Title: CLPP2, ATP-dependent Clp protease proteolytic subunit 2, mitochondrial in Arabidopsis thaliana

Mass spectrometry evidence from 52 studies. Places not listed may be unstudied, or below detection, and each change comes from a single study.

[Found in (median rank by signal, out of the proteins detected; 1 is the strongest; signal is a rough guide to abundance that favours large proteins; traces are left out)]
- cultured cells	rank 770 of 3500 (3 studies, 650 to 1700)
- cell suspension culture	rank 1300 of 4800 (1 study)
- mature pollen	rank 1200 of 3700 (1 study)
- shoot	rank 1500 of 5200 (4 studies, 1300 to 3000)
- leaf	rank 1100 of 2800 (9 studies, middle half 1100 to 1500)
- seed	rank 840 of 1400 (3 studies, 700 to 2300)
- seedling	rank 1600 of 4300 (17 studies, middle half 1400 to 1800)
- whole plant	rank 1800 of 4600 (5 studies, 660 to 2100)
- dry seed	rank 1600 of 2800 (1 study)
- root	rank 2400 of 5700 (6 studies, 1000 to 3700)

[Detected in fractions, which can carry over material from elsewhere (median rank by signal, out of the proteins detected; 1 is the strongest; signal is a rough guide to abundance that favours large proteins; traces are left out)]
- pollen, mitochondria	rank 88 of 880 (1 study)
- cell suspension culture, soluble fraction	rank 330 of 6000 (1 study)
- seed, polysomes	rank 1200 of 6400 (1 study)
- seed, monosomes	rank 1700 of 6300 (1 study)

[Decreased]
- 48 h vs 26 h after imbibition, in seeds of Arabidopsis thaliana Col-0: 2.2× (n=3)
- 48 h white light vs 0 h (etiolated), in whole seedlings of Arabidopsis thaliana Col-0 grown 3 days in the dark: 3.7× (n=3)
- 72 h white light vs 0 h (etiolated), in whole seedlings of Arabidopsis thaliana Col-0 grown 3 days in the dark: 8.1× (n=3)
- 96 h white light vs 0 h (etiolated), in whole seedlings of Arabidopsis thaliana Col-0 grown 3 days in the dark: 5.1× (n=3)

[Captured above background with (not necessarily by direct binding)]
- YFP-RH3 pull-down vs untransformed control, Pst DC3000 hrcC- inoculated, in anti-GFP pull-downs from leaves of adult Arabidopsis thaliana plants inoculated with Pseudomonas syringae pv. tomato DC3000 hrcC-: quantified only in RH3 hrcC- (n=3)
- mtIF3-HA pull-down vs wild-type control pull-down, in anti-HA pull-downs from mitochondria purified from Arabidopsis thaliana: 3× (n=2)
- MTF BirA mitochondrial pull-down vs wild-type control pull-down, in streptavidin pull-downs of mitochondria from Arabidopsis thaliana root cell cultures: 2.1× (n=3)
- mRACE pull-down of MTF-labelled mitochondria vs wild-type negative control, root cultures, in mRACE affinity purifications from Arabidopsis thaliana root cultures: 2.2× (n=3)
- mRACE pull-down of MTF-labelled mitochondria vs wild-type negative control, seedlings, in mRACE affinity purifications from seedlings of Arabidopsis thaliana: 2.1× (n=4)